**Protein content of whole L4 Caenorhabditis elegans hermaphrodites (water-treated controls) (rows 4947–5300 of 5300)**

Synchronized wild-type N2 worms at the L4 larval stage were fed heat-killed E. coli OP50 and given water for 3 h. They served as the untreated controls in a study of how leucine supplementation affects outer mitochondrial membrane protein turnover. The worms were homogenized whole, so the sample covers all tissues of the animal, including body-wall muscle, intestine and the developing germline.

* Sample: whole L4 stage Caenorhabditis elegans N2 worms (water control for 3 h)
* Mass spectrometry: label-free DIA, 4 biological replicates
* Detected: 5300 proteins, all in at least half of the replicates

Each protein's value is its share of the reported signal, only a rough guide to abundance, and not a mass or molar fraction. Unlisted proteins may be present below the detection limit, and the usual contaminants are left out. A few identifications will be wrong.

4947. T13C2.3b; 5.2 ppm
4948. C04F12.1 (Piwi domain-containing protein); 5.2 ppm
4949. cav-2 (Caveolin-2); 5.1 ppm
4950. gldi-3 (Germ layers disorganized gldi-3); 5.1 ppm
4951. che-10 (Rootletin); 5.1 ppm
4952. sid-1 (Systemic RNA interference defective protein 1); 5.1 ppm
4953. F58G1.5; 5.1 ppm
4954. Y37E11AM.1a; 5.1 ppm
4955. T23G11.1; 5.1 ppm
4956. T08B1.4b (Lipase_3 domain-containing protein); 5 ppm
4957. C36B1.12a; 5 ppm
4958. gpch-1 (G patch domain-containing protein 1 homolog); 5 ppm
4959. F45E12.2a (TFIIB-type domain-containing protein); 5 ppm
4960. F33H2.5 (DNA polymerase epsilon catalytic subunit); 5 ppm
4961. Y37E11AM.4; 5 ppm
4962. mom-5 (Protein mom-5); 5 ppm, seen in 3 of 4
4963. ceh-18 (Homeobox protein ceh-18); 5 ppm
4964. kbrl-1 (NF-kappa-B inhibitor-interacting Ras-like protein); 5 ppm
4965. C01B10.9; 5 ppm
4966. T10D4.3 (Glyco_18 domain-containing protein); 4.9 ppm
4967. C04F12.3 (ANK_REP_REGION domain-containing protein); 4.9 ppm
4968. C53D5.1a (PIP49_C domain-containing protein); 4.9 ppm, seen in 3 of 4
4969. F35H8.2; 4.9 ppm
4970. F18F11.4 (Glycosyltransferase family 92 protein); 4.9 ppm, seen in 3 of 4
4971. Y48G8AL.13a (TLC domain-containing protein); 4.9 ppm
4972. F59E12.12 (Col_cuticle_N domain-containing protein); 4.9 ppm
4973. F53B1.2 (Sphingomyelin synthase-related 1); 4.9 ppm, seen in 2 of 4
4974. best-13 (Bestrophin homolog 13); 4.9 ppm
4975. C08B6.1a (UDPGT domain-containing protein); 4.8 ppm
4976. C32E8.8 (SSD domain-containing protein); 4.8 ppm
4977. Y38E10A.6a; 4.8 ppm
4978. F07H5.2; 4.8 ppm
4979. D1007.5a; 4.8 ppm
4980. C01H6.9 (Protein kinase domain-containing protein); 4.8 ppm
4981. gkow-1 (G-patch domain and KOW motifs-containing protein homolog 1); 4.8 ppm
4982. C33H5.6 (WD_REPEATS_REGION domain-containing protein); 4.8 ppm
4983. D2021.1a; 4.8 ppm
4984. tbc-11 (Rab GTPase-activating protein tbc-11); 4.8 ppm
4985. Y57G11A.2; 4.8 ppm
4986. sas-6 (Spindle assembly abnormal protein 6); 4.8 ppm, seen in 3 of 4
4987. F17C11.11a; 4.8 ppm
4988. F35C11.4; 4.8 ppm, seen in 3 of 4
4989. T12D8.1 (Histone-lysine N-methyltransferase); 4.7 ppm
4990. vps-53 (Vacuolar protein sorting-associated protein 53 homolog); 4.7 ppm
4991. K07A9.3; 4.7 ppm
4992. orc-2 (Origin recognition complex subunit 2); 4.7 ppm, seen in 3 of 4
4993. K10F12.4a (GST N-terminal domain-containing protein); 4.7 ppm, seen in 3 of 4
4994. arl-3 (ADP-ribosylation factor-like protein 3); 4.7 ppm
4995. C50B8.6; 4.7 ppm
4996. ZK792.3 (Innexin); 4.7 ppm
4997. mat-2 (Anaphase-promoting complex subunit 1); 4.7 ppm
4998. T04A8.8 (Rad60-SLD domain-containing protein); 4.7 ppm
4999. cdgs-1 (Phosphatidate cytidylyltransferase); 4.6 ppm
5000. hcp-6 (Condensin-2 complex subunit hcp-6); 4.6 ppm
5001. ZC15.7 (ANK_REP_REGION domain-containing protein); 4.6 ppm
5002. plc-3 (1-phosphatidylinositol 4,5-bisphosphate phosphodiesterase gamma plc-3); 4.6 ppm
5003. Y73B3A.1; 4.6 ppm
5004. sma-5 (Mitogen-activated protein kinase sma-5); 4.6 ppm, seen in 2 of 4
5005. T01G9.2 (PHAF1 protein T01G9.2); 4.6 ppm
5006. C18A11.1; 4.6 ppm, seen in 3 of 4
5007. F54B3.1a; 4.6 ppm
5008. sym-2 (RNA-binding protein sym-2); 4.5 ppm
5009. F08B4.2c; 4.5 ppm
5010. ptp-1 (Tyrosine-protein phosphatase 1); 4.5 ppm, seen in 3 of 4
5011. F19C6.5 (Uncharacterized protein F19C6.5); 4.5 ppm
5012. M01E5.2 (OBG-type G domain-containing protein); 4.5 ppm
5013. W02B12.11; 4.5 ppm, seen in 2 of 4
5014. F37D6.1; 4.5 ppm
5015. F55C5.4; 4.5 ppm
5016. cyp-13B1 (Putative cytochrome P450 cyp-13B1); 4.5 ppm, seen in 3 of 4
5017. C31E10.6 (KOG2701 domain-containing protein); 4.4 ppm, seen in 2 of 4
5018. acl-12 (Putative 1-acyl-sn-glycerol-3-phosphate acyltransferase acl-12); 4.4 ppm, seen in 3 of 4
5019. mtm-5 (Myotubularin-related protein 5); 4.4 ppm
5020. C06E7.4a; 4.4 ppm
5021. adm-4 (Disintegrin and metalloproteinase domain-containing protein 17 homolog); 4.4 ppm
5022. F13E9.1 (PX domain-containing protein); 4.4 ppm
5023. taf-1 (Transcription initiation factor TFIID subunit 1); 4.4 ppm
5024. T28D6.5a; 4.4 ppm, seen in 3 of 4
5025. M01G12.9; 4.4 ppm
5026. sun-1 (Sun domain-containing protein 1); 4.4 ppm
5027. F59C6.8 (Glycosyltransferase family 92 protein F59C6.8); 4.4 ppm, seen in 3 of 4
5028. W05F2.4a; 4.4 ppm
5029. F35H8.5; 4.4 ppm
5030. vps-54 (Vacuolar protein sorting-associated protein 54); 4.3 ppm
5031. pst-1 (Adenosine 3'-phospho 5'-phosphosulfate transporter 1); 4.3 ppm, seen in 3 of 4
5032. Y43F4B.10; 4.3 ppm
5033. Y44A6D.3a; 4.3 ppm
5034. efk-1 (Eukaryotic elongation factor 2 kinase); 4.3 ppm
5035. lys-2 (Lysozyme-like protein 2); 4.3 ppm, seen in 3 of 4
5036. C02F5.5 (Uncharacterized protein C02F5.5); 4.3 ppm, seen in 2 of 4
5037. F46A9.6; 4.3 ppm
5038. F55A12.4a; 4.3 ppm
5039. C49F8.2; 4.3 ppm, seen in 3 of 4
5040. E03E2.1 (Cytochrome P450 family); 4.3 ppm
5041. F43H9.3 (NTP_transf_2 domain-containing protein); 4.2 ppm
5042. C13D9.9 (Putative UDP-glucuronosyltransferase ugt-7); 4.2 ppm, seen in 3 of 4
5043. Y32H12A.8a (WD_REPEATS_REGION domain-containing protein); 4.2 ppm
5044. H14N18.3; 4.2 ppm
5045. sqv-2 (Beta-1,3-galactosyltransferase sqv-2); 4.2 ppm
5046. ZC155.4 (GP-PDE domain-containing protein); 4.2 ppm
5047. M03E7.5 (Golgi SNAP receptor complex member 2); 4.2 ppm
5048. gly-13 (Putative alpha-1,3-mannosyl-glycoprotein 2-beta-N-acetylglucosaminyltransferase); 4.2 ppm
5049. ZK1248.13; 4.2 ppm, seen in 3 of 4
5050. nhr-47 (Nuclear hormone receptor family member nhr-47); 4.2 ppm
5051. fut-1 (Alpha-(1,3)-fucosyltransferase fut-1); 4.1 ppm
5052. B0303.7b; 4.1 ppm
5053. stn-1 (Syntrophin-1); 4.1 ppm
5054. smcr-8 (Guanine nucleotide exchange protein smcr-8); 4.1 ppm
5055. Y45F3A.1; 4.1 ppm
5056. nac-1 (Sodium-dependent low-affinity dicarboxylate transporter 1); 4.1 ppm
5057. K12D12.5 (RNase H domain-containing protein); 4.1 ppm
5058. F41H10.4; 4.1 ppm
5059. W06H8.8k (Titin homolog); 4.1 ppm
5060. F47B3.1 (Tyrosine-protein phosphatase); 4.1 ppm
5061. C10G11.6a; 4.1 ppm, seen in 2 of 4
5062. Y18H1A.2a (Cir_N domain-containing protein); 4 ppm
5063. T21D12.12; 4 ppm
5064. toh-1 (Zinc metalloproteinase nas-26); 4 ppm
5065. F48B9.8 (RDD domain-containing protein); 4 ppm, seen in 2 of 4
5066. T13F2.3a; 4 ppm, seen in 3 of 4
5067. Y48B6A.5 (Major sperm protein); 4 ppm, seen in 3 of 4
5068. D2005.3 (Uncharacterized protein D2005.3); 4 ppm
5069. T16G12.3; 4 ppm
5070. C17H11.2; 4 ppm
5071. C34F11.9a; 4 ppm, seen in 3 of 4
5072. T23F11.2; 4 ppm
5073. ari-1.1 (E3 ubiquitin-protein ligase ari-1.1); 4 ppm
5074. dhs-5 (Uncharacterized oxidoreductase dhs-5); 4 ppm
5075. C17H12.3 (Tyrosine-protein phosphatase); 4 ppm
5076. C23G10.7 (Probable tRNA (uracil-O(2)-)-methyltransferase); 3.9 ppm
5077. C32D5.10 (Uncharacterized RING finger protein C32D5.10); 3.9 ppm
5078. Y87G2A.1; 3.9 ppm
5079. F11H8.4a; 3.9 ppm
5080. W04B5.5 (Protein kinase domain-containing protein); 3.9 ppm
5081. F42A9.1a (Diacylglycerol kinase); 3.9 ppm
5082. F10E9.5 (Uncharacterized protein F10E9.5); 3.9 ppm
5083. C49C8.4 (Cytochrome P450 family); 3.9 ppm
5084. Y75B8A.8; 3.9 ppm
5085. F21E9.3; 3.9 ppm, seen in 3 of 4
5086. pfk-1.2 (ATP-dependent 6-phosphofructokinase 2); 3.9 ppm
5087. Y92H12BM.1 (WW domain-containing protein); 3.9 ppm
5088. C52A11.4a; 3.9 ppm
5089. B0205.10 (Uncharacterized protein); 3.9 ppm
5090. C28C12.12; 3.9 ppm
5091. W02H5.2; 3.8 ppm
5092. ttll-5 (Tubulin polyglutamylase ttll-5); 3.8 ppm, seen in 2 of 4
5093. F14B8.6; 3.8 ppm
5094. C27A12.7a (RBR-type E3 ubiquitin transferase); 3.8 ppm, seen in 2 of 4
5095. lep-2 (E3 ubiquitin-protein ligase makorin); 3.8 ppm, seen in 3 of 4
5096. aak-1 (5'-AMP-activated protein kinase catalytic subunit alpha-1); 3.8 ppm
5097. klp-3 (Kinesin-like protein klp-3); 3.8 ppm
5098. Y39A1C.2 (HECT domain-containing protein); 3.8 ppm
5099. C01G12.8 (Sodium\/potassium-transporting ATPase subunit alpha); 3.7 ppm
5100. cls-1 (Protein CLASP-1); 3.7 ppm
5101. F52D10.1; 3.7 ppm
5102. C23H3.5 (DUF4477 domain-containing protein); 3.7 ppm, seen in 2 of 4
5103. C34C12.7 (Uncharacterized protein C34C12.7); 3.7 ppm
5104. taf-2 (Transcription initiation factor TFIID subunit 2); 3.6 ppm
5105. T12E12.3; 3.6 ppm
5106. pak-2 (Serine/threonine-protein kinase pak-2); 3.6 ppm
5107. bre-4 (Beta-1,4-N-acetylgalactosaminyltransferase bre-4); 3.6 ppm, seen in 3 of 4
5108. K08E3.1; 3.6 ppm, seen in 3 of 4
5109. M03A1.3 (Cytochrome b561 domain-containing protein); 3.6 ppm, seen in 2 of 4
5110. C11H1.3 (RING-type domain-containing protein); 3.6 ppm
5111. rec-8 (Meiotic recombination protein rec-8); 3.6 ppm, seen in 3 of 4
5112. T05E7.3; 3.6 ppm, seen in 2 of 4
5113. wts-1 (Serine/threonine-protein kinase WARTS homolog); 3.6 ppm
5114. blos-9 (BLOC-1-related complex subunit 8 homolog); 3.5 ppm
5115. let-19 (Mediator of RNA polymerase II transcription subunit 13); 3.5 ppm
5116. mig-14 (Protein wntless homolog); 3.5 ppm
5117. C07E3.10; 3.5 ppm, seen in 2 of 4
5118. Y37D8A.21 (RRM domain-containing protein); 3.5 ppm
5119. E04F6.6; 3.5 ppm
5120. Y6D1A.1; 3.5 ppm, seen in 3 of 4
5121. T19D12.9 (MFS domain-containing protein); 3.5 ppm, seen in 2 of 4
5122. wrn-1 (ATP-dependent helicase wrn-1); 3.5 ppm, seen in 2 of 4
5123. pgp-14 (P-glycoprotein 14); 3.5 ppm
5124. C42C1.8; 3.5 ppm
5125. C53A5.13a; 3.4 ppm, seen in 3 of 4
5126. ZK669.1a; 3.4 ppm
5127. F35D11.2a; 3.4 ppm, seen in 3 of 4
5128. atg-13 (Autophagy-related protein 13 homolog); 3.4 ppm
5129. smp-1 (Semaphorin-1A); 3.4 ppm
5130. F26A1.13 (Smr domain-containing protein); 3.4 ppm
5131. C36F7.5; 3.4 ppm, seen in 3 of 4
5132. Y59C2A.2; 3.4 ppm, seen in 3 of 4
5133. C01H6.2 (ANK_REP_REGION domain-containing protein); 3.4 ppm
5134. F58B3.3; 3.3 ppm
5135. D1022.7a (FYVE-type domain-containing protein); 3.3 ppm
5136. pgl-2 (P granule abnormality protein 2); 3.3 ppm, seen in 2 of 4
5137. W06B11.4a; 3.3 ppm, seen in 3 of 4
5138. flr-4 (Serine/threonine-protein kinase flr-4); 3.3 ppm, seen in 3 of 4
5139. F43C11.9; 3.3 ppm
5140. egl-27 (Egg-laying defective protein 27); 3.3 ppm
5141. fbxl-1 (F-box/LRR-repeat protein fbxl-1); 3.3 ppm, seen in 3 of 4
5142. F39G3.7 (AAA domain-containing protein); 3.3 ppm
5143. Y38E10A.7; 3.3 ppm
5144. daf-2 (Insulin-like receptor); 3.2 ppm, seen in 3 of 4
5145. F42E11.1a; 3.2 ppm, seen in 3 of 4
5146. Y69H2.14 (Col_cuticle_N domain-containing protein); 3.2 ppm
5147. K03E6.3; 3.2 ppm
5148. F08G5.6 (CUB_2 domain-containing protein); 3.2 ppm
5149. C06A8.2; 3.2 ppm
5150. C06B3.6; 3.2 ppm, seen in 3 of 4
5151. C01B12.1 (Col_cuticle_N domain-containing protein); 3.2 ppm
5152. rde-10 (RNA interference defective protein 10); 3.2 ppm
5153. K09C4.10; 3.2 ppm
5154. mig-15 (Serine/threonine-protein kinase mig-15); 3.1 ppm
5155. F08B12.1; 3.1 ppm
5156. C44B7.6a (Aa_trans domain-containing protein); 3.1 ppm, seen in 3 of 4
5157. F26F4.13; 3.1 ppm
5158. pac-1 (GTPase-activating protein pac-1); 3.1 ppm
5159. C46C11.1a; 3.1 ppm, seen in 3 of 4
5160. C27A7.3c (Ectonucleotide pyrophosphatase\/phosphodiesterase C27A7.3); 3.1 ppm
5161. kle-2 (Condensin-2 complex subunit kle-2); 3.1 ppm
5162. C34C12.2; 3.1 ppm
5163. C42C1.7a (Acyl_transf_3 domain-containing protein); 3.1 ppm, seen in 3 of 4
5164. C28H8.5 (Uncharacterized protein C28H8.5); 3.1 ppm
5165. C18E3.7c (Piwi-like protein); 3 ppm
5166. F40G9.5; 3 ppm, seen in 2 of 4
5167. F25E5.1; 3 ppm
5168. F55A11.1; 3 ppm, seen in 2 of 4
5169. C24G6.6 (Amino_oxidase domain-containing protein); 3 ppm, seen in 3 of 4
5170. F09G2.8 (Probable phospholipase D F09G2.8); 3 ppm, seen in 3 of 4
5171. bath-42 (BTB and MATH domain-containing protein 42); 3 ppm
5172. F36G9.12 (NRF domain-containing protein); 3 ppm
5173. R10E11.6 (Uncharacterized protein R10E11.6); 3 ppm
5174. B0303.4 (Uncharacterized protein B0303.4); 2.9 ppm, seen in 3 of 4
5175. F08B12.3a (Ion_trans_2 domain-containing protein); 2.9 ppm
5176. F22B5.4; 2.9 ppm, seen in 3 of 4
5177. C16C10.1 (Uncharacterized mitochondrial carrier C16C10.1); 2.9 ppm
5178. C44F1.1; 2.9 ppm
5179. C03A7.11 (Putative UDP-glucuronosyltransferase ugt-51); 2.9 ppm
5180. Y51F10.5 (Glyco_hydro_20 domain-containing protein); 2.9 ppm
5181. F29C12.3a (RICTOR_V domain-containing protein); 2.8 ppm
5182. R53.7a; 2.8 ppm, seen in 2 of 4
5183. T19C4.1; 2.8 ppm
5184. Y69A2AR.7a; 2.8 ppm, seen in 2 of 4
5185. F41C3.11; 2.8 ppm
5186. F54D5.2; 2.8 ppm, seen in 3 of 4
5187. abhd-5.2 (Abhydrolase domain-containing protein abhd-5.2); 2.8 ppm
5188. T23C6.4; 2.8 ppm
5189. T08A11.1 (DEP domain-containing protein); 2.8 ppm
5190. W02G9.5a (Endo\/exonuclease\/phosphatase domain-containing protein); 2.8 ppm, seen in 2 of 4
5191. ceh-38 (Homeobox protein ceh-38); 2.7 ppm, seen in 3 of 4
5192. hse-5 (D-glucuronyl C5-epimerase); 2.7 ppm
5193. gcn-2 (Eukaryotic translation initiation factor 2-alpha kinase gcn-2); 2.7 ppm, seen in 3 of 4
5194. T19E10.1a; 2.7 ppm, seen in 3 of 4
5195. R10D12.12 (Glyco_tran_28_C domain-containing protein); 2.7 ppm, seen in 3 of 4
5196. T09E8.2; 2.7 ppm, seen in 2 of 4
5197. C01F6.8a; 2.7 ppm
5198. F26A1.1; 2.7 ppm, seen in 3 of 4
5199. adm-2 (Disintegrin and metalloproteinase domain-containing protein adm-2); 2.7 ppm
5200. C13F10.5 (SAYSvFN domain-containing protein); 2.7 ppm
5201. C42D4.2 (COesterase domain-containing protein); 2.7 ppm, seen in 3 of 4
5202. K03D10.3a (Histone acetyltransferase); 2.7 ppm
5203. H28O16.2 (FHA domain-containing protein); 2.6 ppm
5204. pho-5 (Putative acid phosphatase 5); 2.6 ppm, seen in 2 of 4
5205. T21H3.2a (SSD domain-containing protein); 2.6 ppm, seen in 3 of 4
5206. Y106G6H.6a; 2.6 ppm, seen in 2 of 4
5207. Y57G7A.6 (WSN domain-containing protein); 2.6 ppm
5208. K08F4.1 (AAA domain-containing protein); 2.6 ppm
5209. W08G11.1; 2.6 ppm
5210. R08F11.3 (Cytochrome P450 family); 2.6 ppm, seen in 2 of 4
5211. Y40C5A.1 (ZZ-type domain-containing protein); 2.6 ppm, seen in 3 of 4
5212. F33D4.4 (Putative sphingolipid delta(4)-desaturase); 2.6 ppm, seen in 2 of 4
5213. C13G5.2 (Uncharacterized protein C13G5.2); 2.5 ppm, seen in 3 of 4
5214. T14G10.3; 2.5 ppm
5215. ZK265.7; 2.5 ppm
5216. F54B8.4a; 2.5 ppm, seen in 3 of 4
5217. ZK795.2; 2.5 ppm
5218. fzy-1 (WD repeat-containing protein fzy-1); 2.5 ppm
5219. memb-1 (Golgi SNAP receptor complex member 2 homolog memb-1); 2.5 ppm
5220. F35C12.2a (Na_Ca_ex domain-containing protein); 2.5 ppm
5221. D1081.12; 2.5 ppm, seen in 3 of 4
5222. T26A8.1; 2.5 ppm, seen in 3 of 4
5223. F47E1.2 (Solute carrier organic anion transporter family member); 2.5 ppm, seen in 2 of 4
5224. dpy-26 (Condensin complex subunit dpy-26); 2.4 ppm, seen in 2 of 4
5225. Y41C4A.8; 2.4 ppm
5226. M03B6.3; 2.4 ppm, seen in 2 of 4
5227. R155.2; 2.4 ppm, seen in 3 of 4
5228. F18F11.1; 2.4 ppm, seen in 2 of 4
5229. ash-2 (Set1/Ash2 histone methyltransferase complex subunit ash-2); 2.4 ppm
5230. F55F8.4 (Cir_N domain-containing protein); 2.3 ppm, seen in 2 of 4
5231. snx-17 (Sorting nexin-17 homolog); 2.3 ppm
5232. F35H12.4; 2.3 ppm
5233. R11E3.1 (Tyrosine-protein kinase); 2.2 ppm, seen in 3 of 4
5234. B0280.13 (WH1 domain-containing protein); 2.2 ppm
5235. sur-2 (Mediator of RNA polymerase II transcription subunit 23); 2.2 ppm, seen in 2 of 4
5236. F56F3.2a (NRF domain-containing protein); 2.1 ppm, seen in 3 of 4
5237. C27B7.7 (Ig-like and fibronectin type-III domain-containing protein C27B7.7); 2.1 ppm
5238. T28A8.4; 2.1 ppm, seen in 2 of 4
5239. Y48C3A.12; 2.1 ppm
5240. sumv-1 (Protein sumv-1); 2.1 ppm
5241. cnnm-3 (Metal transporter cnnm-3); 2.1 ppm
5242. Y39A1A.20; 2.1 ppm
5243. F07A5.2; 2 ppm, seen in 2 of 4
5244. Y47G6A.14 (RING-type domain-containing protein); 2 ppm, seen in 3 of 4
5245. C44B7.5 (Uncharacterized protein C44B7.5); 1.9 ppm, seen in 2 of 4
5246. C35A5.2 (Putative UDP-glucuronosyltransferase ugt-33); 1.9 ppm, seen in 3 of 4
5247. daao-1 (D-amino-acid oxidase); 1.9 ppm, seen in 3 of 4
5248. zak-1 (Mitogen-activated protein kinase kinase kinase zak-1); 1.9 ppm, seen in 2 of 4
5249. T25B9.6a; 1.9 ppm, seen in 3 of 4
5250. kpc-1 (Furin-like protease kpc-1); 1.9 ppm, seen in 2 of 4
5251. saeg-2 (Suppressor of activated egl-4 protein 2); 1.8 ppm
5252. C28G1.6 (RING-type domain-containing protein); 1.8 ppm
5253. atl-1 (Serine/threonine-protein kinase ATR); 1.8 ppm, seen in 3 of 4
5254. galt-1 (Beta-1,4-galactosyltransferase galt-1); 1.8 ppm, seen in 2 of 4
5255. C42D8.3 (DUF89 domain-containing protein); 1.8 ppm
5256. C55C3.3; 1.8 ppm, seen in 3 of 4
5257. C33G3.6; 1.8 ppm
5258. nas-6 (Zinc metalloproteinase nas-6); 1.8 ppm, seen in 3 of 4
5259. C17H12.8 (CUB_2 domain-containing protein); 1.7 ppm, seen in 2 of 4
5260. T04C9.6a (FERM domain-containing protein); 1.7 ppm, seen in 2 of 4
5261. F47B8.5a (Methyltransf_21 domain-containing protein); 1.7 ppm
5262. hsf-1 (Heat shock transcription factor hsf-1); 1.7 ppm, seen in 2 of 4
5263. C54D1.1; 1.6 ppm
5264. T13H10.2 (Glycosyltransferase family 92 protein); 1.6 ppm, seen in 2 of 4
5265. F47C12.4 (C-type lectin domain-containing protein); 1.6 ppm, seen in 2 of 4
5266. K10H10.1 (MFS domain-containing protein); 1.6 ppm, seen in 2 of 4
5267. R07H5.4; 1.6 ppm, seen in 2 of 4
5268. snf-5 (Sodium-dependent transporter snf-5); 1.5 ppm, seen in 3 of 4
5269. wht-1 (ABC transporter ATP-binding protein/permease wht-1); 1.5 ppm, seen in 2 of 4
5270. Y24D9B.1 (RNase_Zc3h12a domain-containing protein); 1.4 ppm, seen in 3 of 4
5271. W09D10.5a; 1.4 ppm, seen in 3 of 4
5272. K09E2.4a; 1.3 ppm, seen in 3 of 4
5273. ttm-5 (Putative sphingolipid delta(4)-desaturase/C4-monooxygenase); 1.3 ppm, seen in 2 of 4
5274. cyp-13A10 (Putative cytochrome P450 CYP13A10); 1.3 ppm, seen in 3 of 4
5275. W07G4.5; 1.3 ppm, seen in 2 of 4
5276. aars-1 (Alanine--tRNA ligase, mitochondrial); 1.2 ppm, seen in 2 of 4
5277. C34E11.3a; 1.2 ppm, seen in 3 of 4
5278. Y97E10AL.2 (Hydrolase_4 domain-containing protein); 1.2 ppm, seen in 2 of 4
5279. F19F10.11a; 1.2 ppm, seen in 3 of 4
5280. F41C3.8a; 1.1 ppm, seen in 2 of 4
5281. F58B6.3b (RING-type domain-containing protein); 1.1 ppm, seen in 3 of 4
5282. F15A8.6a (Carboxylic ester hydrolase); 1 ppm, seen in 2 of 4
5283. nep-11 (Neprilysin-11); 0.99 ppm, seen in 2 of 4
5284. F35E2.9; 0.96 ppm, seen in 2 of 4
5285. Y113G7C.1 (Protein-tyrosine-phosphatase); 0.93 ppm, seen in 2 of 4
5286. W03B1.2; 0.9 ppm, seen in 3 of 4
5287. C06A5.3a (PWWP domain-containing protein); 0.89 ppm, seen in 2 of 4
5288. T14G10.4; 0.87 ppm, seen in 2 of 4
5289. F41G3.3; 0.82 ppm, seen in 3 of 4
5290. T03D8.2; 0.8 ppm, seen in 2 of 4
5291. soc-1 (Multisubstrate adapter protein soc-1); 0.79 ppm, seen in 2 of 4
5292. F49H12.6a (PlsC domain-containing protein); 0.77 ppm, seen in 2 of 4
5293. F22E10.1; 0.75 ppm, seen in 2 of 4
5294. acox-1.3 (Acyl-coenzyme A oxidase acox-1.3); 0.73 ppm, seen in 2 of 4
5295. toca-2 (Transducer of Cdc42-dependent actin assembly protein 2 homolog); 0.72 ppm, seen in 2 of 4
5296. B0511.12a (Pecanex_C domain-containing protein); 0.72 ppm, seen in 2 of 4
5297. T28A8.3; 0.65 ppm, seen in 2 of 4
5298. mab-20 (Semaphorin-2A); 0.61 ppm, seen in 2 of 4
5299. C11G6.1a (PHD-type domain-containing protein); 0.51 ppm, seen in 2 of 4
5300. F56E10.1a; 0.51 ppm, seen in 2 of 4